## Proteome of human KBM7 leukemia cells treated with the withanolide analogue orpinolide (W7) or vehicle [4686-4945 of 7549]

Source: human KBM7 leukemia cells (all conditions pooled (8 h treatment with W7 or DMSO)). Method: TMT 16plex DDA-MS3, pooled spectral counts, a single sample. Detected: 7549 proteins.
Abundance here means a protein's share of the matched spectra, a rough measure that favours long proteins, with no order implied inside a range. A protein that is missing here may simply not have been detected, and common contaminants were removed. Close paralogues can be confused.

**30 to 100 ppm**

| symbol | protein |
| --- | --- |
| ACOT11 | Acyl-coenzyme A thioesterase 11 |
| ACSF3 | Malonate--CoA ligase ACSF3, mitochondrial |
| ACTR6 | Actin-related protein 6 |
| ACTR8 | Actin-related protein 8 |
| ADAM9 | Disintegrin and metalloproteinase domain-containing protein 9 |
| AHCYL2 | Adenosylhomocysteinase 3 |
| ALDH3A2 | Aldehyde dehydrogenase family 3 member A2 |
| AMFR | E3 ubiquitin-protein ligase AMFR |
| ANK1 | Ankyrin-1 |
| ANKLE1 | Ankyrin repeat and LEM domain-containing protein 1 |
| ANKRD13D | Ankyrin repeat domain-containing protein 13D |
| ANO10 | Anoctamin-10 |
| ANTXR2 | Anthrax toxin receptor 2 |
| AP3S1 | AP-3 complex subunit sigma-1 |
| APOBEC3B | DNA dC->dU-editing enzyme APOBEC-3B |
| ARHGEF40 | Rho guanine nucleotide exchange factor 40 |
| ARL8A | ADP-ribosylation factor-like protein 8A |
| ASL | Argininosuccinate lyase |
| ATF7 | Cyclic AMP-dependent transcription factor ATF-7 |
| ATG3 | Ubiquitin-like-conjugating enzyme ATG3 |
| ATG7 | Ubiquitin-like modifier-activating enzyme ATG7 |
| ATP6AP2 | Renin receptor |
| BAZ2B | Bromodomain adjacent to zinc finger domain protein 2B |
| BLOC1S4 | Biogenesis of lysosome-related organelles complex 1 subunit 4 |
| C17orf75 | Protein Njmu-R1 |
| C1orf174 | UPF0688 protein C1orf174 |
| C2CD5 | C2 domain-containing protein 5 |
| CAMK1D | Calcium/calmodulin-dependent protein kinase type 1D |
| CARMIL1 | F-actin-uncapping protein LRRC16A |
| CASP8AP2 | CASP8-associated protein 2 |
| CAVIN1 | Caveolae-associated protein 1 |
| CCDC18 | Coiled-coil domain-containing protein 18 |
| CCDC90B | Coiled-coil domain-containing protein 90B, mitochondrial |
| CD84 | SLAM family member 5 |
| CDC42EP4 | Cdc42 effector protein 4 |
| CENPM | Centromere protein M |
| CENPQ | Centromere protein Q |
| CFAP20 | Cilia- and flagella-associated protein 20 |
| CHMP1B | Charged multivesicular body protein 1b |
| CIR1 | Corepressor interacting with RBPJ 1 |
| CLK3 | Dual specificity protein kinase CLK3 |
| CLYBL | Citramalyl-CoA lyase, mitochondrial |
| CMBL | Carboxymethylenebutenolidase homolog |
| COASY | Bifunctional coenzyme A synthase |
| COMMD9 | COMM domain-containing protein 9 |
| COQ8B | Atypical kinase COQ8B, mitochondrial |
| COX7A2 | Cytochrome c oxidase subunit 7A2, mitochondrial |
| CRELD1 | Protein disulfide isomerase CRELD1 |
| CTH | Cystathionine gamma-lyase |
| CTTNBP2 | Cortactin-binding protein 2 |
| CYRIA | CYFIP-related Rac1 interactor A |
| DACH1 | Dachshund homolog 1 |
| DAGLB | Diacylglycerol lipase-beta |
| DCAF15 | DDB1- and CUL4-associated factor 15 |
| DHPS | Deoxyhypusine synthase |
| DHRS1 | Dehydrogenase/reductase SDR family member 1 |
| DHX35 | Probable ATP-dependent RNA helicase DHX35 |
| DLG5 | Disks large homolog 5 |
| DNAJC16 | DnaJ homolog subfamily C member 16 |
| DNAJC19 | Mitochondrial import inner membrane translocase subunit TIM14 |
| DNTTIP1 | Deoxynucleotidyltransferase terminal-interacting protein 1 |
| DUSP9 | Dual specificity protein phosphatase 9 |
| EAPP | E2F-associated phosphoprotein |
| EML2 | Echinoderm microtubule-associated protein-like 2 |
| EMSY | BRCA2-interacting transcriptional repressor EMSY |
| EPHA3 | Ephrin type-A receptor 3 |
| ERGIC1 | Endoplasmic reticulum-Golgi intermediate compartment protein 1 |
| EVI2B | Protein EVI2B |
| FAM193A | Protein FAM193A |
| FAM204A | Protein FAM204A |
| FBXO22 | F-box only protein 22 |
| FCGR2A | Low affinity immunoglobulin gamma Fc region receptor II-a |
| FEM1A | Protein fem-1 homolog A |
| FER | Tyrosine-protein kinase Fer |
| FHL3 | Four and a half LIM domains protein 3 |
| FLYWCH1 | FLYWCH-type zinc finger-containing protein 1 |
| FN3KRP | Ketosamine-3-kinase |
| FRMD8 | FERM domain-containing protein 8 |
| FTL | Ferritin light chain |
| FYTTD1 | UAP56-interacting factor |
| GATA2 | Endothelial transcription factor GATA-2 |
| GBA1 | Lysosomal acid glucosylceramidase |
| GEMIN2 | Gem-associated protein 2 |
| GFI1 | Zinc finger protein Gfi-1 |
| GGNBP2 | Gametogenetin-binding protein 2 |
| GHDC | GH3 domain-containing protein |
| GMNN | Geminin |
| GMPR | GMP reductase 1 |
| GTPBP3 | 5-taurinomethyluridine-[tRNA] synthase subunit GTPB3, mitochondrial |
| GUF1 | Translation factor GUF1, mitochondrial |
| HAUS7 | HAUS augmin-like complex subunit 7 |
| HDDC3 | Guanosine-3',5'-bis(diphosphate) 3'-pyrophosphohydrolase MESH1 |
| HMBOX1 | Homeobox-containing protein 1 |
| HSPA13 | Heat shock 70 kDa protein 13 |
| ICE1 | Little elongation complex subunit 1 |
| IFITM2 | Interferon-induced transmembrane protein 2 |
| IFT25 | Intraflagellar transport protein 25 homolog |
| IMPACT | Protein IMPACT |
| INPP5F | Phosphatidylinositide phosphatase SAC2 |
| ISG15 | Ubiquitin-like protein ISG15 |
| ISOC1 | Isochorismatase domain-containing protein 1 |
| ITFG2 | KICSTOR complex protein ITFG2 |
| ITGA2 | Integrin alpha-2 |
| ITGA5 | Integrin alpha-5 |
| KAT6B | Histone acetyltransferase KAT6B |
| KIF18B | Kinesin-like protein KIF18B |
| KLC3 | Kinesin light chain 3 |
| LDAH | Lipid droplet-associated hydrolase |
| LGALS3BP | Galectin-3-binding protein |
| LIMD2 | LIM domain-containing protein 2 |
| LIN54 | Protein lin-54 homolog |
| LMTK2 | Serine/threonine-protein kinase LMTK2 |
| LRRC42 | Leucine-rich repeat-containing protein 42 |
| LSM12 | Protein LSM12 |
| MAFG | Transcription factor MafG |
| MALT1 | Mucosa-associated lymphoid tissue lymphoma translocation protein 1 |
| MAML1 | Mastermind-like protein 1 |
| MAP2K4 | Dual specificity mitogen-activated protein kinase kinase 4 |
| MAP3K3 | Mitogen-activated protein kinase kinase kinase 3 |
| MAPT | Microtubule-associated protein tau |
| MAST2 | Microtubule-associated serine/threonine-protein kinase 2 |
| MCU | Calcium uniporter protein, mitochondrial |
| MED7 | Mediator of RNA polymerase II transcription subunit 7 |
| METTL14 | N(6)-adenosine-methyltransferase non-catalytic subunit METTL14 |
| MFSD6 | Major facilitator superfamily domain-containing protein 6 |
| MGRN1 | E3 ubiquitin-protein ligase MGRN1 |
| MICAL2 | [F-actin]-monooxygenase MICAL2 |
| MIEN1 | Migration and invasion enhancer 1 |
| MKRN2 | E3 ubiquitin-protein ligase makorin-2 |
| MLC1 | Membrane protein MLC1 |
| MLLT6 | Protein AF-17 |
| MMS19 | MMS19 nucleotide excision repair protein homolog |
| MPG | DNA-3-methyladenine glycosylase |
| MPO | Myeloperoxidase |
| MRPL22 | Large ribosomal subunit protein uL22m |
| MRPL58 | Large ribosomal subunit protein mL62 |
| MRPL9 | Large ribosomal subunit protein bL9m |
| MRPS15 | Small ribosomal subunit protein uS15m |
| MRPS6 | Small ribosomal subunit protein bS6m |
| MYO19 | Unconventional myosin-XIX |
| NAA20 | N-alpha-acetyltransferase 20 |
| NACA2 | Nascent polypeptide-associated complex subunit alpha-2 |
| NARF | Nuclear prelamin A recognition factor |
| NAXE | NAD(P)H-hydrate epimerase |
| NBR1 | Next to BRCA1 gene 1 protein |
| NCK2 | Cytoplasmic protein NCK2 |
| NDUFA7 | NADH dehydrogenase [ubiquinone] 1 alpha subcomplex subunit 7 |
| NDUFC2 | NADH dehydrogenase [ubiquinone] 1 subunit C2 |
| NEK4 | Serine/threonine-protein kinase Nek4 |
| NEK7 | Serine/threonine-protein kinase Nek7 |
| NHSL1 | NHS-like protein 1 |
| NIPSNAP1 | Protein NipSnap homolog 1 |
| NKD2 | Protein naked cuticle homolog 2 |
| NLRC3 | NLR family CARD domain-containing protein 3 |
| NOA1 | Nitric oxide-associated protein 1 |
| NOL7 | U3 small nucleolar RNA-associated protein NOL7 |
| NSUN6 | tRNA (cytosine(72)-C(5))-methyltransferase NSUN6 |
| NT5DC2 | 5'-nucleotidase domain-containing protein 2 |
| NUBP2 | Cytosolic Fe-S cluster assembly factor NUBP2 |
| NUDT1 | Oxidized purine nucleoside triphosphate hydrolase |
| NUDT16 | U8 snoRNA-decapping enzyme |
| OGDHL | 2-oxoglutarate dehydrogenase-like, mitochondrial |
| OSBPL2 | Oxysterol-binding protein-related protein 2 |
| PABIR2 | PABIR family member 2 |
| PDCD2 | Programmed cell death protein 2 |
| PDK3 | [Pyruvate dehydrogenase (acetyl-transferring)] kinase isozyme 3, mitochondrial |
| PHF12 | PHD finger protein 12 |
| PIGT | GPI-anchor transamidase component PIGT |
| PIH1D1 | PIH1 domain-containing protein 1 |
| PNKD | Probable thioesterase PNKD |
| PNKP | Bifunctional polynucleotide phosphatase/kinase |
| POGLUT1 | Protein O-glucosyltransferase 1 |
| POLR2D | DNA-directed RNA polymerase II subunit RPB4 |
| PPFIA3 | Liprin-alpha-3 |
| PRDM15 | PR domain zinc finger protein 15 |
| PRKAG1 | 5'-AMP-activated protein kinase subunit gamma-1 |
| PRMT3 | Protein arginine N-methyltransferase 3 |
| PRRC1 | Protein PRRC1 |
| PSMB10 | Proteasome subunit beta type-10 |
| PTEN | Phosphatidylinositol 3,4,5-trisphosphate 3-phosphatase and dual-specificity protein phosphatase PTEN |
| PTER | N-acetyltaurine hydrolase |
| PTGR2 | Prostaglandin reductase 2 |
| PTRHD1 | Putative peptidyl-tRNA hydrolase PTRHD1 |
| PWWP2A | PWWP domain-containing protein 2A |
| QSOX2 | Sulfhydryl oxidase 2 |
| QTRT2 | Queuine tRNA-ribosyltransferase accessory subunit 2 |
| RAB37 | Ras-related protein Rab-37 |
| RABL3 | Rab-like protein 3 |
| RBM42 | RNA-binding protein 42 |
| RCOR3 | REST corepressor 3 |
| RFX7 | DNA-binding protein RFX7 |
| RMC1 | Regulator of MON1-CCZ1 complex |
| RMND1 | Required for meiotic nuclear division protein 1 homolog |
| RPE | Ribulose-phosphate 3-epimerase |
| RPP30 | Ribonuclease P protein subunit p30 |
| RRAS2 | Ras-related protein R-Ras2 |
| RRN3 | RNA polymerase I-specific transcription initiation factor RRN3 |
| RSAD2 | S-adenosylmethionine-dependent nucleotide dehydratase RSAD2 |
| S100A13 | Protein S100-A13 |
| SCAP | Sterol regulatory element-binding protein cleavage-activating protein |
| SCLY | Selenocysteine lyase |
| SCPEP1 | Retinoid-inducible serine carboxypeptidase |
| SDF2 | Stromal cell-derived factor 2 |
| SELENOS | Selenoprotein S |
| SERINC1 | Serine incorporator 1 |
| SETD7 | Histone-lysine N-methyltransferase SETD7 |
| SH3GLB1 | Endophilin-B1 |
| SHKBP1 | SH3KBP1-binding protein 1 |
| SLC20A1 | Sodium-dependent phosphate transporter 1 |
| SLC33A1 | Acetyl-coenzyme A transporter 1 |
| SLC39A11 | Zinc transporter ZIP11 |
| SMAD3 | Mothers against decapentaplegic homolog 3 |
| SMAD4 | Mothers against decapentaplegic homolog 4 |
| SNCA | Alpha-synuclein |
| SNF8 | Vacuolar-sorting protein SNF8 |
| SNRNP48 | U11/U12 small nuclear ribonucleoprotein 48 kDa protein |
| SRA1 | Steroid receptor RNA activator 1 |
| SREBF2 | Sterol regulatory element-binding protein 2 |
| STAMBP | STAM-binding protein |
| STARD7 | StAR-related lipid transfer protein 7, mitochondrial |
| STIM2 | Stromal interaction molecule 2 |
| SUMO3 | Small ubiquitin-related modifier 3 |
| SZRD1 | SUZ RNA-binding domain-containing |
| TAF6L | TAF6-like RNA polymerase II p300/CBP-associated factor-associated factor 65 kDa subunit 6L |
| TBC1D22A | TBC1 domain family member 22A |
| TBC1D8B | TBC1 domain family member 8B |
| TDP2 | Tyrosyl-DNA phosphodiesterase 2 |
| TIMM8A | Mitochondrial import inner membrane translocase subunit Tim8 A |
| TM9SF1 | Transmembrane 9 superfamily member 1 |
| TMEM126A | Transmembrane protein 126A |
| TMEM201 | Transmembrane protein 201 |
| TMEM245 | Transmembrane protein 245 |
| TMEM263 | Transmembrane protein 263 |
| TNFAIP2 | Tumor necrosis factor alpha-induced protein 2 |
| TRAF5 | TNF receptor-associated factor 5 |
| TRAPPC10 | Trafficking protein particle complex subunit 10 |
| TRAPPC4 | Trafficking protein particle complex subunit 4 |
| TRIM47 | E3 ubiquitin-protein ligase TRIM47 |
| TRIM72 | Tripartite motif-containing protein 72 |
| TRMT61A | tRNA (adenine(58)-N(1))-methyltransferase catalytic subunit TRMT61A |
| TRMU | Mitochondrial tRNA-specific 2-thiouridylase 1 |
| TSC22D2 | TSC22 domain family protein 2 |
| TTC33 | Tetratricopeptide repeat protein 33 |
| TUT1 | Speckle targeted PIP5K1A-regulated poly(A) polymerase |
| TYK2 | Non-receptor tyrosine-protein kinase TYK2 |
| UBE2F | NEDD8-conjugating enzyme UBE2F |
| UFC1 | Ubiquitin-fold modifier-conjugating enzyme 1 |
| UFSP2 | Ufm1-specific protease 2 |
| UQCC2 | Ubiquinol-cytochrome c reductase complex assembly factor 2 |
| UQCR10 | Cytochrome b-c1 complex subunit 9 |
| VLDLR | Very low-density lipoprotein receptor |
| VMA21 | Vacuolar ATPase assembly integral membrane protein VMA21 |
| WDR4 | tRNA (guanine-N(7)-)-methyltransferase non-catalytic subunit WDR4 |
| WDR89 | WD repeat-containing protein 89 |
| WWC2 | Protein WWC2 |
| ZC2HC1A | Zinc finger C2HC domain-containing protein 1A |
| ZFYVE9 | Zinc finger FYVE domain-containing protein 9 |
| ZGPAT | Zinc finger CCCH-type with G patch domain-containing protein |
| ZHX1 | Zinc fingers and homeoboxes protein 1 |
| ZKSCAN4 | Zinc finger protein with KRAB and SCAN domains 4 |